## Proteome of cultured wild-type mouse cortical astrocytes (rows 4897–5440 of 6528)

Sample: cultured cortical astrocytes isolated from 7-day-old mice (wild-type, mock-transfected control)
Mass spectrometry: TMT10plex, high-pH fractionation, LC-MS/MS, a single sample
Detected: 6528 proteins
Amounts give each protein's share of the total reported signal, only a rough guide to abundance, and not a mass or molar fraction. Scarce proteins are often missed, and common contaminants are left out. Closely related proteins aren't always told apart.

NDRG3 [Q544I1] [32 ppm]
Ppp2r2d [Q925E7] [32 ppm]
Dok1 [P97465] [32 ppm]
LARP4 [E9Q066] [32 ppm]
Ubac2 [Q8R1K1] [32 ppm]
Smn1 [P97801] [32 ppm]
Egln1 [Q91YE3] [32 ppm]
Zmym4 [A2A791] [32 ppm]
Cmc1 [Q9CPZ8] [32 ppm]
DHDDS [A3KGL0] [32 ppm]
KMT2B [F8WJ40] [32 ppm]
DLG2 [D3YUZ8] [32 ppm]
Atp5pf [P97450] [32 ppm]
WDR59 [D3Z1F9] [32 ppm]
ST7 [D3YUM7] [32 ppm]
MED24 [A6PW47] [32 ppm]
Lsm12 [Q9D0R8] [32 ppm]
Kat7 [Q5SVQ0] [32 ppm]
BTD [A0A0R4J131] [32 ppm]
Dis3l [Q8C0S1] [32 ppm]
EXTL3 [Q6P1H4] [32 ppm]
Smap [Q9R0P4] [32 ppm]
Iba57 [Q8CAK1] [32 ppm]
Mrpl32 [Q9DCI9] [32 ppm]
Med14 [A2ABV5] [32 ppm]
SIRT1 [Q3UNI1] [32 ppm]
APOBEC3 [H3BJQ3] [32 ppm]
Nrbf2 [Q8VCQ3] [32 ppm]
Kpna3 [O35344] [32 ppm]
Pik3ap1 [Q9EQ32] [32 ppm]
Fbxo22 [Q78JE5] [32 ppm]
ZFX [B1ASD1] [32 ppm]
Q8C5K5 [32 ppm]
C1QTNF3 [D3YZ61] [32 ppm]
Syngr3 [Q8R191] [32 ppm]
Nsun6 [Q7TS68] [32 ppm]
Rab33b [O35963] [32 ppm]
MTO1 [G5E889] [31 ppm]
DMXL2 [B0V2P5] [31 ppm]
Alkbh7 [Q9D6Z0] [31 ppm]
PCNP [D3YWA4] [31 ppm]
AGRN [M0QWP1] [31 ppm]
MTMR3 [B1ATD4] [31 ppm]
MTHFSD [D3Z0Q4] [31 ppm]
Bag5 [Q8CI32] [31 ppm]
DCUN1D3 [D3YWG7] [31 ppm]
CD84 [A0A0R4J0K5] [31 ppm]
INTS10 [A0A0R4J0V1] [31 ppm]
Tomm22 [Q9CPQ3] [31 ppm]
Rbfox2 [Q8BP71] [31 ppm]
Srpk1 [O70551] [31 ppm]
Serpinf1 [P97298] [31 ppm]
ATAT1 [F7CID0] [31 ppm]
Zdhhc17 [Q80TN5] [31 ppm]
Lrch1 [P62046] [31 ppm]
Pard6b [Q9JK83] [31 ppm]
Sting1 [Q3TBT3] [31 ppm]
Aspm [Q8CJ27] [31 ppm]
AIM1 [A0A0G2JG52] [31 ppm]
Mettl1 [Q9Z120] [31 ppm]
Mtcl2 [E1U8D0] [31 ppm]
RPS6KC1 [E9QMX4] [31 ppm]
Znf687 [Q9D2D7] [31 ppm]
Trp53bp2 [E9QJU8] [31 ppm]
PHF10 [K4DI61] [31 ppm]
Slc25a45 [Q8CFJ7] [31 ppm]
C2cd2l [Q80X80] [31 ppm]
Atg2a [Q6P4T0] [31 ppm]
Nudt16l1 [Q8VHN8] [31 ppm]
KLHL42 [B2KFS7] [31 ppm]
Mtx2 [O88441] [31 ppm]
Toe1 [Q9D2E2] [31 ppm]
Tmed1 [Q3V009] [31 ppm]
Atrn [Q9WU60] [31 ppm]
Gtf3c6 [Q9D8P7] [31 ppm]
Map6 [Q7TSJ2] [31 ppm]
Dhtkd1 [A2ATU0] [31 ppm]
Prim2 [P33610] [31 ppm]
Crocc [Q8CJ40] [31 ppm]
Hdhd3 [Q9CYW4] [31 ppm]
CENPE [E9QKK1] [31 ppm]
Arl2bp [Q9D385] [31 ppm]
PPIH [A2BGI8] [31 ppm]
Fig4 [Q91WF7] [31 ppm]
Zfp36l2 [P23949] [31 ppm]
Marf1 [Q8BJ34] [31 ppm]
ALDH1A7 [B2RTL5] [31 ppm]
Dgcr8 [Q9EQM6] [31 ppm]
Kiaa0319l [Q8K135] [31 ppm]
MKNK1 [A2A8W8] [31 ppm]
Sgcb [P82349] [31 ppm]
Cdkn1b [P46414] [31 ppm]
CREG1 [K4DI63] [30 ppm]
SYNGR2 [B0QZP8] [30 ppm]
RAPGEF1 [Q3UGX8] [30 ppm]
Znf865 [Q3U3I9] [30 ppm]
Ctdnep1 [Q3TP92] [30 ppm]
Rbsn [Q80Y56] [30 ppm]
Ptma [P26350] [30 ppm]
Stau2 [Q8CJ67] [30 ppm]
THG1L [Q9CQT0] [30 ppm]
NCOR2 [E9PY55] [30 ppm]
MRPL43 [Q5RL20] [30 ppm]
Nudt14 [Q9D142] [30 ppm]
Chd1l [Q9CXF7] [30 ppm]
RNF126 [Q3U3G2] [30 ppm]
Ddrgk1 [Q80WW9] [30 ppm]
Mmp2 [P33434] [30 ppm]
ECSIT [A0A0R4J174] [30 ppm]
Ppp1cc [P63087] [30 ppm]
DHRS3 [G5E8W9] [30 ppm]
BAZ2A [E9Q374] [30 ppm]
Guf1 [Q8C3X4] [30 ppm]
PTPRO [A0A0N4SUY2] [30 ppm]
Epg5 [Q80TA9] [30 ppm]
Cdk18 [Q04899] [30 ppm]
Cnot11 [Q9CWN7] [30 ppm]
Tmod1 [P49813] [30 ppm]
Ttyh3 [Q6P5F7] [30 ppm]
Rnf185 [Q91YT2] [30 ppm]
Col7a1 [Q63870] [30 ppm]
Ndc1 [Q8VCB1] [30 ppm]
Cdkn2a [P51480] [30 ppm]
Hps6 [Q8BLY7] [30 ppm]
Tk1 [P04184] [30 ppm]
TRAM1 [Q4FK14] [30 ppm]
Nanp [Q9CPT3] [30 ppm]
Rnf31 [Q924T7] [30 ppm]
SLC27A3 [G3X8Y7] [30 ppm]
MIEF1 [B2RPW2] [30 ppm]
Cntnap1 [O54991] [30 ppm]
Cisd2 [Q9CQB5] [30 ppm]
Shcbp1 [Q9Z179] [30 ppm]
RGS6 [A0A087WNZ9] [30 ppm]
Mrpl49 [Q9CQ40] [30 ppm]
Chd1 [P40201] [30 ppm]
Actr3b [Q641P0] [30 ppm]
SENP6 [H3BLA9] [30 ppm]
Bola2 [Q8BGS2] [30 ppm]
NUP62 [Q5FWJ9] [30 ppm]
Mrpl16 [Q99N93] [30 ppm]
9530068E07Rik [A0A0A0MQD4] [30 ppm]
Mrps2 [Q924T2] [30 ppm]
PPP1R9A [H3BJD6] [30 ppm]
Tarbp2 [P97473] [29 ppm]
PTAR1 [E9QAB6] [29 ppm]
BRAT1 [E9QLK3] [29 ppm]
Ran [P62827] [29 ppm]
Chac2 [Q9CQG1] [29 ppm]
NPHP3 [H9KV07] [29 ppm]
Dync2li1 [Q8K0T2] [29 ppm]
Ano8 [Q6PB70] [29 ppm]
Coq3 [Q8BMS4] [29 ppm]
Snrpd3 [P62320] [29 ppm]
Herc6 [F2Z461] [29 ppm]
PAPD5 [E9QJT6] [29 ppm]
Gpat4 [Q8K2C8] [29 ppm]
EPHB4 [E9PWK7] [29 ppm]
Abhd11 [Q8K4F5] [29 ppm]
Nr3c1 [P06537] [29 ppm]
Zhx2 [Q8C0C0] [29 ppm]
Pex10 [B1AUE5] [29 ppm]
Kif3c [O35066] [29 ppm]
PPP2R3A [B2RXC8] [29 ppm]
CADPS [J3QJW3] [29 ppm]
LGALS8 [A8DIL0] [29 ppm]
DICER1 [F8VQ54] [29 ppm]
TAF2 [B9EJX5] [29 ppm]
Znhit6 [Q3UFB2] [29 ppm]
Mboat2 [Q8R3I2] [29 ppm]
Noc3l [Q8VI84] [29 ppm]
Fam50a [Q9WV03] [29 ppm]
Mrps18b [Q99N84] [29 ppm]
Dennd5a [Q6PAL8] [29 ppm]
Cd82 [P40237] [29 ppm]
VEZF1 [Q5SXC4] [29 ppm]
Cops7b [Q8BV13] [29 ppm]
Mff [Q6PCP5] [29 ppm]
Gins2 [Q9D600] [29 ppm]
Slc14a1 [Q8VHL0] [29 ppm]
SPC25 [A2AUT4] [29 ppm]
Cdh5 [P55284] [29 ppm]
Nr2f2 [P43135] [29 ppm]
Rpa3 [Q9CQ71] [29 ppm]
Entpd7 [Q3TCT4] [29 ppm]
Lpar1 [P61793] [29 ppm]
CEP131 [B1AXI9] [29 ppm]
Pm20d1 [Q8C165] [29 ppm]
Ttc19 [Q8CC21] [29 ppm]
Lats1 [Q8BYR2] [29 ppm]
Fam136a [Q9CR98] [29 ppm]
Nedd1 [P33215] [29 ppm]
Asb6 [Q91ZU1] [29 ppm]
Syn2 [Q64332] [29 ppm]
MTMR2 [Q6P572] [29 ppm]
USP46 [D3YVU0] [29 ppm]
Vps28 [Q9D1C8] [29 ppm]
Tut1 [Q8R3F9] [29 ppm]
Dmac2l [Q9CRA7] [29 ppm]
FAM76B [D6RG49] [29 ppm]
Lmf2 [Q8C3X8] [29 ppm]
Klhl25 [Q8R2P1] [29 ppm]
Tlcd4 [Q8CGF5] [28 ppm]
Irs1 [P35569] [28 ppm]
PKP4 [A2AS45] [28 ppm]
DTX2 [A0A0R4IZY1] [28 ppm]
Slc16a3 [P57787] [28 ppm]
Rpp25l [Q99JH1] [28 ppm]
Ccnl1 [Q52KE7] [28 ppm]
Sephs1 [Q8BH69] [28 ppm]
TMEM87A [A2AQJ5] [28 ppm]
Rab28 [Q3TWY9] [28 ppm]
Wnt5a [P22725] [28 ppm]
CIZ1 [A2AN61] [28 ppm]
Ndufaf3 [Q9JKL4] [28 ppm]
ALDOART2 [A6ZI47] [28 ppm]
MAST4 [A0A0A6YXG1] [28 ppm]
Tom1l2 [Q5SRX1] [28 ppm]
Romo1 [P60603] [28 ppm]
MFSD3 [A0A0R4J004] [28 ppm]
B4galt7 [Q8R087] [28 ppm]
EZH2 [D3Z774] [28 ppm]
PIGK [E9Q421] [28 ppm]
SGSM3 [F8WIA4] [28 ppm]
Arl14ep [Q8BIX3] [28 ppm]
SEC22A [B2RSR2] [28 ppm]
Cnpy4 [Q8BQ47] [28 ppm]
KLHL20 [Q8BL42] [28 ppm]
Pex26 [Q8BGI5] [28 ppm]
Pigb [Q9JJQ0] [28 ppm]
Ogfod3 [Q9D136] [28 ppm]
Rrp7a [Q9D1C9] [28 ppm]
HMGCR [F2Z470] [28 ppm]
Nfrkb [Q6PIJ4] [28 ppm]
MLC1 [E9QP87] [28 ppm]
Khdc4 [A0A0G2JEG2] [28 ppm]
RSBN1L [D3Z0K6] [28 ppm]
Nrm [Q8VC65] [28 ppm]
SUPT3 [B0QZW4] [28 ppm]
ORAI1 [A3KCG1] [28 ppm]
TNFAIP2 [D3Z4L9] [28 ppm]
Mphosph6 [Q9D1Q1] [28 ppm]
Tubgcp5 [Q8BKN5] [28 ppm]
SDAD1 [A0A0J9YV20] [28 ppm]
Mblac1 [Q8BWY4] [28 ppm]
Cend1 [Q9JKC6] [28 ppm]
IQSEC2 [A4GZ26] [28 ppm]
SLC35A4 [A0A087WQH8] [28 ppm]
PTPRG [F8VQD7] [28 ppm]
TBCC [A0A0R4J0M1] [28 ppm]
Gnl3l [Q6PGG6] [28 ppm]
CBLB [B9EKI5] [28 ppm]
Pcbp3 [P57722] [28 ppm]
Hsbp1 [Q9CQZ1] [28 ppm]
Kiaa1671 [Q8BRV5] [28 ppm]
Fbxo42 [Q6PDJ6] [28 ppm]
Nup35 [Q8R4R6] [28 ppm]
Fam177a1 [Q8BR63] [27 ppm]
RAB43 [Q0PD10] [27 ppm]
PUS3 [Q9D0F7] [27 ppm]
COMMD5 [A0A0R4J0U7] [27 ppm]
Hspb6 [Q5EBG6] [27 ppm]
NEK1 [B7ZWK0] [27 ppm]
Kcmf1 [Q80UY2] [27 ppm]
VRK3 [Q3TAR6] [27 ppm]
DNAL4 [Q8CDT8] [27 ppm]
Rcan1 [Q9JHG6] [27 ppm]
ECM1 [F8WI14] [27 ppm]
MFAP1 [Q9CQU1] [27 ppm]
Aatf [Q9JKX4] [27 ppm]
Rpusd2 [Q149F1] [27 ppm]
LYST [G5E8Q0] [27 ppm]
Dhx40 [Q6PE54] [27 ppm]
Xrcc1 [Q60596] [27 ppm]
Gzf1 [Q4VBD9] [27 ppm]
MYH13 [B1AR69] [27 ppm]
Ip6k1 [Q6PD10] [27 ppm]
BRD8 [D3YZC7] [27 ppm]
Ero1b [Q8R2E9] [27 ppm]
Ldlrap1 [Q8C142] [27 ppm]
Fzd1 [O70421] [27 ppm]
Trpc4ap [Q9JLV2] [27 ppm]
ADAM8 [E9Q359] [27 ppm]
FAM234A [F6SQM4] [27 ppm]
5031439G07RIK [B1APX2] [27 ppm]
OSBPL5 [G5E833] [27 ppm]
Dnajb2 [Q9QYI5] [27 ppm]
FANCD2 [A0A0N4SV29] [27 ppm]
Mgrn1 [Q9D074] [27 ppm]
Dnaja3 [Q99M87] [27 ppm]
Slc25a19 [Q9DAM5] [27 ppm]
TLE4 [F6ZBY9] [27 ppm]
PIPOX [Q3UEJ8] [27 ppm]
FMNL3 [D3Z7A7] [27 ppm]
P4HA3 [H7BX23] [27 ppm]
Orc1 [Q9Z1N2] [27 ppm]
Uros [P51163] [27 ppm]
Ndufaf4 [Q9D1H6] [27 ppm]
Ankrd46 [Q8BTZ5] [27 ppm]
Itgb3 [O54890] [27 ppm]
Zfp37 [P17141] [27 ppm]
Apobr [Q8VBT6] [27 ppm]
Atp5mg [Q9CPQ8] [27 ppm]
Ldhd [Q7TNG8] [27 ppm]
Stbd1 [Q8C7E7] [27 ppm]
Gins3 [Q9CY94] [27 ppm]
Tbc1d10b [Q8BHL3] [27 ppm]
Dpy30 [Q99LT0] [27 ppm]
Mxra8 [Q9DBV4] [27 ppm]
Ascc2 [Q91WR3] [27 ppm]
Rbks [Q8R1Q9] [26 ppm]
Pdcl [Q9DBX2] [26 ppm]
ZFP62 [J3JS23] [26 ppm]
Abcc3 [B2RX12] [26 ppm]
Cdc42bpg [Q80UW5] [26 ppm]
NSMCE1 [A0A0R4J0C0] [26 ppm]
Eif1ax [Q8BMJ3] [26 ppm]
Polr3c [Q9D483] [26 ppm]
Zc3h13 [E9Q784] [26 ppm]
Cdc37l1 [Q9CZP7] [26 ppm]
NAIP2 [A9C471] [26 ppm]
Pex1 [Q5BL07] [26 ppm]
DNMBP [A0A0R4J055] [26 ppm]
Fez1 [Q8K0X8] [26 ppm]
Pold2 [O35654] [26 ppm]
Rere [Q80TZ9] [26 ppm]
Exosc5 [Q9CRA8] [26 ppm]
SFXN2 [Q3UC14] [26 ppm]
Tgfbrap1 [Q3UR70] [26 ppm]
ANTXR1 [A0A0N4SV16] [26 ppm]
DROSHA [F6QX82] [26 ppm]
Ndufa13 [Q9ERS2] [26 ppm]
Srd5a3 [Q9WUP4] [26 ppm]
Otulinl [Q3TVP5] [26 ppm]
Polr3h [Q9D2C6] [26 ppm]
DRAP1 [D3YY09] [26 ppm]
GM15698 [A6PWE0] [26 ppm]
Rsbn1 [Q80T69] [26 ppm]
Farp2 [Q91VS8] [26 ppm]
Clasrp [Q8CFC7] [26 ppm]
Dcun1d5 [Q9CXV9] [26 ppm]
Mlst8 [Q9DCJ1] [26 ppm]
Dimt1 [Q9D0D4] [26 ppm]
Gnb2 [P62880] [26 ppm]
Ptms [Q9D0J8] [26 ppm]
Raf1 [Q99N57] [26 ppm]
Kdm1b [Q8CIG3] [26 ppm]
Praf2 [Q9JIG8] [26 ppm]
Gnpnat1 [Q9JK38] [26 ppm]
Kif5a [P33175] [26 ppm]
NBEAL2 [A0A0G2JFQ4] [26 ppm]
Idua [P48441] [26 ppm]
Pex6 [Q99LC9] [26 ppm]
Ptprs [B0V2N1] [26 ppm]
Dolk [Q8R2Y3] [26 ppm]
Ppm1h [Q3UYC0] [26 ppm]
AGAP1 [A0A087WRF2] [26 ppm]
Pawr [Q925B0] [26 ppm]
Iws1 [Q8C1D8] [26 ppm]
Fbxo45 [Q8K3B1] [26 ppm]
Micall1 [Q8BGT6] [26 ppm]
Arhgap32 [Q811P8] [26 ppm]
Mib2 [Q8R516] [26 ppm]
Mcur1 [Q9CXD6] [26 ppm]
Glrx2 [Q923X4] [26 ppm]
Slc7a6 [Q8BGK6] [26 ppm]
ARHGAP24 [D3Z5T4] [25 ppm]
BNIP2 [Q91VL0] [25 ppm]
Endog [O08600] [25 ppm]
Enpp3 [Q6DYE8] [25 ppm]
Ccdc18 [Q640L5] [25 ppm]
Pak3 [Q61036] [25 ppm]
Spout1 [Q3UHX9] [25 ppm]
Nat8f1 [E9PUL7] [25 ppm]
SLC39A6 [D3Z7N4] [25 ppm]
Selenoo [Q9DBC0] [25 ppm]
Haus4 [Q8BFT2] [25 ppm]
Jak2 [Q62120] [25 ppm]
Phf6 [Q9D4J7] [25 ppm]
Slc9a7 [Q8BLV3] [25 ppm]
Pomgnt2 [Q8BW41] [25 ppm]
Jam2 [Q9JI59] [25 ppm]
EDC3 [A0ELI5] [25 ppm]
Ubl7 [Q91W67] [25 ppm]
Znf592 [Q8BHZ4] [25 ppm]
Cd1d1 [A0A0R4J090] [25 ppm]
Mcm3ap [Q9WUU9] [25 ppm]
Mtrfr [Q80VP5] [25 ppm]
Tango6 [Q8C3S2] [25 ppm]
TNIK [B2RQ80] [25 ppm]
AKR1B10 [G5E895] [25 ppm]
Exosc3 [Q7TQK4] [25 ppm]
PRMT9 [F8WIU7] [25 ppm]
Nacc1 [Q7TSZ8] [25 ppm]
TACC1 [F8VQ95] [25 ppm]
FDPS [Q4FJN9] [25 ppm]
Eps8 [Q08509] [25 ppm]
CSTF2 [A2AEK1] [25 ppm]
Ttc7 [D3Z0R8] [25 ppm]
SGSH [Q9EQ08] [25 ppm]
Syp [Q62277] [25 ppm]
Satb2 [Q8VI24] [25 ppm]
PAPOLA [E9PWC8] [25 ppm]
Plcl2 [Q8K394] [25 ppm]
IKBKG [E9Q2Y3] [25 ppm]
Mgat1 [P27808] [25 ppm]
Grn [P28798] [25 ppm]
NUDT16 [A0A087WRE5] [25 ppm]
Med12 [A2AGH6] [25 ppm]
TRMT10A [A0A0R4J205] [25 ppm]
Ppp3cc [P48455] [25 ppm]
CUL9 [E9QP09] [25 ppm]
Birc2 [Q62210] [25 ppm]
ATG9A [A0A087WP33] [25 ppm]
CHEK1 [G3UYB1] [25 ppm]
KATNA1 [E9PZI6] [25 ppm]
Mrrf [Q9D6S7] [25 ppm]
Lsm6 [P62313] [25 ppm]
Ccdc51 [Q3URS9] [25 ppm]
Shb [Q6PD21] [25 ppm]
Znf462 [B1AWL2] [25 ppm]
Bin2 [D3Z6Q9] [25 ppm]
Tmem160 [Q9D938] [25 ppm]
Kif20b [Q80WE4] [25 ppm]
Dbr1 [Q923B1] [25 ppm]
Nr2c2ap [Q3TV70] [25 ppm]
Atp5mj [P56379] [25 ppm]
Slc15a4 [Q91W98] [25 ppm]
Nsun5 [Q8K4F6] [24 ppm]
Rbmx [Q9WV02] [24 ppm]
Nf2 [P46662] [24 ppm]
SYNJ2 [D3Z6E7] [24 ppm]
SENP8 [A0A0R4J234] [24 ppm]
NIP7 [E9Q109] [24 ppm]
Nrbp2 [Q91V36] [24 ppm]
Miga2 [Q8BK03] [24 ppm]
Ercc6l [Q8BHK9] [24 ppm]
SNX13 [E9Q7T4] [24 ppm]
Ube2f [Q9CY34] [24 ppm]
Unc93b1 [Q8VCW4] [24 ppm]
Sgip1 [Q8VD37] [24 ppm]
Cfap410 [Q8C6G1] [24 ppm]
Rabl3 [Q9D4V7] [24 ppm]
MRPS10 [E9QJS0] [24 ppm]
Fam118b [Q8C569] [24 ppm]
Gnb5 [P62881] [24 ppm]
Nnmt [O55239] [24 ppm]
Pus7l [Q8CE46] [24 ppm]
MRPS33 [Q58DZ5] [24 ppm]
Tmem230 [Q8CIB6] [24 ppm]
SP1 [G3X8Q0] [24 ppm]
Ssh3 [Q8K330] [24 ppm]
SNX29 [A0A0R4J1U3] [24 ppm]
Rgl3 [Q3UYI5] [24 ppm]
Bmpr2 [O35607] [24 ppm]
ISG15 [Q4FJR9] [24 ppm]
Snx16 [Q8C080] [24 ppm]
Tspan31 [Q9CQ88] [24 ppm]
CLCN2 [A9C437] [24 ppm]
TUBGCP6 [E9Q6P4] [24 ppm]
Tbc1d32 [Q3URV1] [24 ppm]
Bltp2 [Q5SYL3] [24 ppm]
Ppp1r10 [Q80W00] [24 ppm]
CD200 [E9PZI9] [24 ppm]
JMJD6 [G3UVU9] [24 ppm]
CTNNA2 [E0CXB9] [24 ppm]
ARHGAP29 [A0A0G2JEL5] [24 ppm]
Dph2 [Q9CR25] [24 ppm]
SLC4A2 [A0A0R4J101] [24 ppm]
TBP [F6XYI9] [24 ppm]
REXO4 [A2ALB2] [24 ppm]
CHD8 [F7AL76] [24 ppm]
BTBD2 [E9PUS2] [24 ppm]
Prorp [Q8JZY4] [24 ppm]
KDM2A [F6YRW4] [24 ppm]
EDRF1 [E9Q9F9] [24 ppm]
Leo1 [Q5XJE5] [24 ppm]
Tspan14 [Q8QZY6] [24 ppm]
Trmt112 [Q9DCG9] [24 ppm]
Slco3a1 [Q8R3L5] [24 ppm]
Lpcat2 [Q8BYI6] [24 ppm]
Ulk3 [Q3U3Q1] [24 ppm]
Mettl14 [Q3UIK4] [24 ppm]
Hps3 [Q91VB4] [24 ppm]
TAF1 [D3YZK4] [24 ppm]
MDC1 [E9QK89] [24 ppm]
IRAK1 [B1AUW6] [24 ppm]
Apba3 [O88888] [24 ppm]
KPTN [G3X8R1] [24 ppm]
OTUD4 [A0A0R4J260] [24 ppm]
Mettl6 [Q8BVH9] [24 ppm]
DENND4A [E9Q8V6] [24 ppm]
CBL [A0A0U1RP47] [24 ppm]
Shq1 [Q7TMX5] [23 ppm]
Znf385a [Q8VD12] [23 ppm]
Slc38a2 [Q8CFE6] [23 ppm]
SULF1 [A0A0R4J2D2] [23 ppm]
Ccnb1 [P24860] [23 ppm]
Zbtb17 [Q60821] [23 ppm]
Alkbh5 [Q3TSG4] [23 ppm]
Ddx31 [Q6NZQ2] [23 ppm]
Dhcr24 [Q8VCH6] [23 ppm]
Taf1c [Q6PDZ2] [23 ppm]
Appbp2 [Q9DAX9] [23 ppm]
YIF1B [A0A140LHN0] [23 ppm]
Slc25a32 [Q8BMG8] [23 ppm]
Tlr13 [Q6R5N8] [23 ppm]
Abt1 [Q9QYL7] [23 ppm]
Fpgt [G5E8F4] [23 ppm]
Otud7b [B2RUR8] [23 ppm]
Mapkap1 [Q8BKH7] [23 ppm]
Sdhaf2 [Q8C6I2] [23 ppm]
Stat5a [P42230] [23 ppm]
Wwp1 [Q8BZZ3] [23 ppm]
Enpp4 [Q8BTJ4] [23 ppm]
Ttc7b [E9Q6P5] [23 ppm]
UCK2 [Q543C2] [23 ppm]
Rab2b [P59279] [23 ppm]
Bloc1s5 [Q8R015] [23 ppm]
Sync [Q9EPM5] [23 ppm]
Grcc10 [O35127] [23 ppm]
Mecp2 [Q9Z2D6] [23 ppm]
Tgs1 [Q923W1] [23 ppm]
Nktr [P30415] [23 ppm]
Smim12 [Q78RX3] [23 ppm]
POLRMT [E9PWD9] [23 ppm]
LRCH2 [F6VQ19] [23 ppm]
Scap [Q6GQT6] [23 ppm]
Pi4k2b [Q8CBQ5] [23 ppm]
Rabgap1l [A6H6A9] [23 ppm]
Dhx33 [Q80VY9] [23 ppm]
Mavs [Q8VCF0] [23 ppm]
Nudt18 [Q3U2V3] [23 ppm]
CLN6 [Q3U466] [23 ppm]
Nat9 [Q3UG98] [23 ppm]
Tram2 [Q924Z5] [23 ppm]
Hpf1 [Q8CFE2] [23 ppm]
Gamt [O35969] [23 ppm]
CACTIN [A1L013] [23 ppm]
Q922M7 [23 ppm]
EVL [F8WJB9] [23 ppm]
Vps54 [Q5SPW0] [23 ppm]
Tox4 [Q8BU11] [23 ppm]
Cggbp1 [Q8BHG9] [23 ppm]